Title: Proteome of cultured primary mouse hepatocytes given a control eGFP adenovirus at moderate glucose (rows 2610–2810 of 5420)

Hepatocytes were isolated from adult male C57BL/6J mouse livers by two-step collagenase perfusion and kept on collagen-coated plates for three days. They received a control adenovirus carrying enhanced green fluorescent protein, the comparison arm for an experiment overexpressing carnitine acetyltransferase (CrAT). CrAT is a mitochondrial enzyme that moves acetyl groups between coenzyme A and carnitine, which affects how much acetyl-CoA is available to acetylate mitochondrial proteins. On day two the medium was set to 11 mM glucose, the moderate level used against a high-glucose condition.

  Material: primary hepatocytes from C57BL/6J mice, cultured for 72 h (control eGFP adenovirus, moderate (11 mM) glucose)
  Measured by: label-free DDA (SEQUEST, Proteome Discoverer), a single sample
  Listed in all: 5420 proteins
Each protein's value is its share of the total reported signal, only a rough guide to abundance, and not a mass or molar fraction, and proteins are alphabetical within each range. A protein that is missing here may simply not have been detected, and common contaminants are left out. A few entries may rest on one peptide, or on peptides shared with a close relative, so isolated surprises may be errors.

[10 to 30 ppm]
AADACL4 family member 5 (Aadacl4fm5); Angio-associated migratory cell protein (Aamp); Mitochondrial potassium channel ATP-binding subunit (Abcb8); ATP-binding cassette sub-family F member 3 (Abcf3); Acyl-Coenzyme A dehydrogenase family, member 12 (Acad12); Tartrate-resistant acid phosphatase type 5 (Acp5); ADP-dependent glucokinase (Adpgk); Apol9a protein (Apol9a); ADP-ribosylation factor 5 (Arf5); Rho guanine nucleotide exchange factor 7 (Arhgef7); ADP-ribosylation factor-like protein 8B (Arl8b); Armadillo repeat-containing protein 1 (Armc1); V-type proton ATPase 16 kDa proteolipid subunit c (Atp6v0c); BolA-like protein 1 (Bola1); C2 domain-containing protein 2 (C2cd2); Carbonic anhydrase 2 (Ca2).
Probable cysteine--tRNA ligase, mitochondrial (Cars2); Caspase-7 (Casp7); Translation initiation factor eIF2 assembly protein (Cdc123); CDP-diacylglycerol--inositol 3-phosphatidyltransferase (Cdipt); Cyclin-dependent kinase 5 (Cdk5); Mitochondrial disaggregase (Clpb); Collagen alpha-1(XVIII) chain (Col18a1); Protein disulfide isomerase Creld2 (Creld2); Cleavage stimulation factor subunit 2 (Cstf2); Cathepsin F (Ctsf); Pro-cathepsin H (Ctsh); Dolichyl-diphosphooligosaccharide--protein glycosyltransferase subunit DAD1 (Dad1); Deoxyguanosine kinase, mitochondrial (Dguok); Disks large-associated protein 4 (Dlgap4); DnaJ heat shock protein family (Hsp40) member C13 (Dnajc13); Thymidylate kinase (Dtymk).
Emerin (Emd); Ephrin type-A receptor 2 (Epha2); EPM2A-interacting protein 1 (Epm2aip1); Exosome complex component 10 (Exosc10); Protein FAM210A (Fam210a); Protein FAM98A (Fam98a); Family with sequence similarity 98, member C (Fam98c); Protein farnesyltransferase/geranylgeranyltransferase type-1 subunit alpha (Fnta); pre-rRNA 2'-O-ribose RNA methyltransferase FTSJ3 (Ftsj3); Growth hormone-inducible transmembrane protein (Ghitm); Complement C2 (Gm20547); Predicted gene, 49368 (Gm49368); N-acetylglucosamine-6-sulfatase (Gns); Golgi integral membrane protein 4 (Golim4); Golgi SNAP receptor complex member 1 (Gosr1); Progranulin (Grn).
G-rich sequence factor 1 (Grsf1); Holocytochrome c-type synthase (Hccs); Adenosine 5'-monophosphoramidase HINT3 (Hint3); Hexokinase-1 (Hk1); Heat shock protein beta-8 (Hspb8); Iron-sulfur cluster assembly factor IBA57, mitochondrial (Iba57); Probable gluconokinase (Idnk); L-lactate dehydrogenase (Ldhb); LETM1 domain-containing protein 1 (Letmd1); Lysophospholipid acyltransferase 5 (Lpcat3); U6 snRNA-associated Sm-like protein LSm2 (Lsm2); U6 snRNA-associated Sm-like protein LSm3 (Lsm3); Dual specificity mitogen-activated protein kinase kinase 3 (Map2k3); E3 ubiquitin-protein ligase MARCHF5 (Marchf5); Small ribosomal subunit protein uS12m (Mrps12); Small ribosomal subunit protein bS21m (Mrps21).
Small ribosomal subunit protein mS25 (Mrps25); Poly(A) RNA polymerase, mitochondrial (Mtpap); Exosome RNA helicase MTR4 (Mtrex); Myosin regulatory light chain 12B (Myl12b); Unconventional myosin-Id (Myo1d); NFU1 iron-sulfur cluster scaffold homolog, mitochondrial (Nfu1); Nucleolar and coiled-body phosphoprotein 1 (Nolc1); Neuroplastin (Nptn); Cytosolic 5'-nucleotidase 3A (Nt5c3a); Nuclear pore complex protein Nup160 (Nup160); Nucleoporin 205 (Nup205); Pantothenate kinase 2, mitochondrial (Pank2); Membrane progesterone receptor epsilon (Paqr9); Poly [ADP-ribose] polymerase (Parp1); Phosphatidylcholine transfer protein (Pctp); Phosphorylase b kinase regulatory subunit (Phkb).
Phosphatidylinositol 4-phosphate 3-kinase C2 domain-containing subunit alpha (Pik3c2a); Peptidyl-prolyl cis-trans isomerase NIMA-interacting 1 (Pin1); Phosphatidylinositol 5-phosphate 4-kinase type-2 gamma (Pip4k2c); Pirin (Pir); Phospholipase B-like (Plbd1); Pleckstrin homology domain-containing family G member 3 (Plekhg3); Pinin (Pnn); Peptidyl-prolyl cis-trans isomerase-like 1 (Ppil1); Prolyl-tRNA synthetase associated domain-containing protein 1 (Prorsd1); Pre-mRNA-processing factor 6 (Prpf6); Pentatricopeptide repeat-containing protein 2, mitochondrial (Ptcd2); Protein tyrosine phosphatase type IVA 1 (Ptp4a1); Pumilio homolog 1 (Pum1); RAB3 GTPase activating protein subunit 2 (Rab3gap2); UV excision repair protein RAD23 homolog A (Rad23a); Required for meiotic nuclear division protein 1 homolog (Rmnd1).
X-linked retinitis pigmentosa GTPase regulator-interacting protein 1 (Rpgrip1); RUN and FYVE domain containing 3 (Rufy3); SCO1 cytochrome c oxidase assembly protein (Sco1); Monocarboxylate transporter 1 (Slc16a1); Sodium-coupled neutral amino acid transporter 4 (Slc38a4); Solute carrier organic anion transporter family member 2A1 (Slco2a1); STE20-like serine/threonine-protein kinase (Slk); Sorting nexin-4 (Snx4); Mitochondrial inner membrane m-AAA protease component paraplegin (Spg7); Serine palmitoyltransferase 1 (Sptlc1); Beta-galactoside alpha-2,6-sialyltransferase 1 (St6gal1); Sulfotransferase (Sult1e1); Surfeit locus protein 1 (Surf1); TBC1 domain family member 5 (Tbc1d5); Testis-expressed protein 264 homolog (Tex264); L-threonine aldolase (Tha1).
Voltage-gated monoatomic cation channel TMEM109 (Tmem109); Transmembrane protein 11, mitochondrial (Tmem11); Tensin-1 (Tns1); Mitochondrial import receptor subunit TOM34 (Tomm34); Trafficking protein particle complex subunit 2-like protein (Trappc2l); tRNA (guanine(26)-N(2))-dimethyltransferase (Trmt1); Translocator protein (Tspo); Pre-rRNA-processing protein TSR1 homolog (Tsr1); Tetratricopeptide repeat protein 36 (Ttc36); Thioredoxin domain-containing protein 9 (Txndc9); UDP-N-acetylhexosamine pyrophosphorylase-like protein 1 (Uap1l1); Cytochrome b-c1 complex subunit 10 (Uqcr11); U3 small nucleolar RNA-associated protein 14 homolog A (Utp14a); Vacuolar ATPase assembly protein VMA22 (Vma22); Vacuolar protein sorting-associated protein 18 homolog (Vps18); Vacuolar protein sorting-associated protein 28 homolog (Vps28).
Protein YIF1B (Yif1b).

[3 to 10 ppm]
Lysophosphatidylserine lipase ABHD12 (Abhd12); Actin-binding LIM protein 1 (Ablim1); Acylphosphatase (Acyp1); Mitochondrial inner membrane m-AAA protease component AFG3L1 (Afg3l1); AKT1 substrate 1 (Akt1s1); Protein AMBP (Ambp); Acidic leucine-rich nuclear phosphoprotein 32 family member E (Anp32e); Aquaporin-1 (Aqp1); BRCA2 and CDKN1A-interacting protein (Bccip); Bcl-2-like protein 1 (Bcl2l1); eIF5-mimic protein 1 (Bzw2); Chromobox protein homolog 3 (Cbx3); Cyclin-dependent kinase 9 (Cdk9); CDKN2A-interacting protein (Cdkn2aip); Chitinase domain-containing protein 1 (Chid1); Anamorsin (Ciapin1); COMM domain-containing protein 2 (Commd2); COP9 signalosome complex subunit 8 (Cops8); Probable ATP-dependent RNA helicase DDX23 (Ddx23); ATP-dependent RNA helicase DDX3Y (Ddx3y); ATP-dependent RNA helicase DDX42 (Ddx42); Probable rRNA-processing protein EBP2 (Ebna1bp2); Etoposide induced 2.4 mRNA (Ei24); Ectonucleotide pyrophosphatase/phosphodiesterase family member 1 (Enpp1); Exocyst complex component 4 (Exoc4); Protein FAM234A (Fam234a); Glucose-6-phosphatase catalytic subunit 1 (G6pc1).
General transcription factor IIF subunit 1 (Gtf2f1); Hippocalcin-like protein 1 (Hpcal1); Interleukin enhancer-binding factor 2 (Ilf2); Galectin-related protein (Lgalsl); Lipoyl synthase, mitochondrial (Lias); Mannose-binding protein A (Mbl1); Mixed lineage kinase domain-like protein (Mlkl); ER membrane protein complex subunit 5 (Mmgt1); Myosin phosphatase Rho-interacting protein (Mprip); Large ribosomal subunit protein bL28m (Mrpl28); Large ribosomal subunit protein mL63 (Mrpl57); Myeloid-associated differentiation marker (Myadm); Nidogen-1 (Nid1); Nuclear mitotic apparatus protein 1 (Numa1); RNA-binding protein PNO1 (Pno1); Protein kinase C iota type (Prkci); KH domain-containing RNA-binding protein QKI (Qki); Ras-related protein Rap-1b (Rap1b); Receptor expression-enhancing protein (Reep3); Rho-related GTP-binding protein RhoB (Rhob); RNA-binding protein with serine-rich domain 1 (Rnps1); small monomeric GTPase (Sar1a); Epimerase family protein SDR39U1 (Sdr39u1); Protein transport protein Sec16B (Sec16b); Serine hydrolase-like (Serhl); Serine/threonine-protein kinase Sgk2 (Sgk2); Endophilin-B1 (Sh3glb1).
Peroxisomal membrane protein PMP34 (Slc25a17); Zinc transporter 7 (Slc30a7); Protein-lysine N-trimethyltransferase SMYD5 (Smyd5); SNW domain-containing protein 1 (Snw1); Stomatin (Stom); Syntaxin 5A (Stx5a); Activated RNA polymerase II transcriptional coactivator p15 (Sub1); Small ubiquitin-related modifier 2 (Sumo2); F-box-like/WD repeat-containing protein TBL1X (Tbl1x); Transmembrane 9 superfamily member 4 (Tm9sf4); Torsin-1B (Tor1b); Trafficking protein particle complex 8 (Trappc8); E3 ubiquitin-protein ligase TRIM47 (Trim47); Ubiquitin-like domain-containing CTD phosphatase 1 (Ublcp1); Vitamin K epoxide reductase complex subunit 1-like protein 1 (Vkorc1l1); WD repeat-containing protein 18 (Wdr18); X-ray repair cross-complementing protein 6 (Xrcc6); ATP-dependent zinc metalloprotease YME1L1 (Yme1l1).